# Sus scrofa XP_020929418.1, nidogen-1 isoform X2

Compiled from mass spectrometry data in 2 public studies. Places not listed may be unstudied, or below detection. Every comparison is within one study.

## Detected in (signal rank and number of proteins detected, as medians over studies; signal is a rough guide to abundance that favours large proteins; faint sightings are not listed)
- skeletal muscle (thigh): no. 210 of 1700 (1 study)
- skeletal muscle (upper arm): no. 240 of 1600 (1 study)
- skeletal muscle: no. 260 of 1800 (2 studies, 240 to 290)
- heart: no. 260 of 1300 (2 studies, 250 to 280)
- triceps brachii muscle: no. 280 of 950 (1 study)
- biceps femoris muscle: no. 300 of 910 (1 study)

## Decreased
- skeletal muscle of domestic pigs | DMD exon 52 deletion vs wild type, 4 months old | 1.7× (n=4)